**Macaca mulatta PPP5C, Serine/threonine-protein phosphatase**

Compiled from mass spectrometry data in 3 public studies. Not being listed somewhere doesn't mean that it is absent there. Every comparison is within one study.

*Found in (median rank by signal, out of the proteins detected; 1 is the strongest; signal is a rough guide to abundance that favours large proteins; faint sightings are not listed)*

- seminal plasma; #360 of 1600 (1 study)
- supramarginal gyrus; #920 of 6200 (1 study)
- frontal pole; #950 of 6000 (1 study)
- superior temporal gyrus; #1100 of 6000 (1 study)
- hypothalamus; #1200 of 6100 (1 study)
- adrenal gland; #1500 of 7100 (1 study)
- pituitary gland; #1600 of 7200 (1 study)
- hippocampus; #1400 of 5800 (1 study)
- entorhinal cortex; #670 of 1300 (1 study)
- lung; #1500 of 6200 (1 study)
- cecum; #1800 of 6500 (1 study)
- primary visual cortex; #790 of 1200 (1 study)
- dorsolateral prefrontal cortex; #760 of 1100 (1 study)
- thymus; #2200 of 6800 (1 study)
- duodenum; #2100 of 5900 (1 study)
- ileocecum; #2000 of 5300 (1 study)
- heart; #1600 of 3300 (1 study)
- skeletal muscle; #1300 of 2000 (1 study)
- pancreas; #2100 of 5300 (1 study)
- kidney; #2200 of 5900 (1 study)
- uterus; #2200 of 4800 (1 study)
- fallopian tube; #2500 of 6400 (1 study)
- spleen; #2700 of 6400 (1 study)
- femoral artery; #2000 of 3500 (1 study)
- thyroid gland; #2500 of 5000 (1 study)
- skin of back; #2600 of 5300 (1 study)
- stomach; #2900 of 6600 (1 study)
- carotid artery; #2700 of 4500 (1 study)
- liver; #2900 of 4900 (1 study)
- aortic arch; #3000 of 4800 (1 study)
- ovary; #2900 of 4400 (1 study)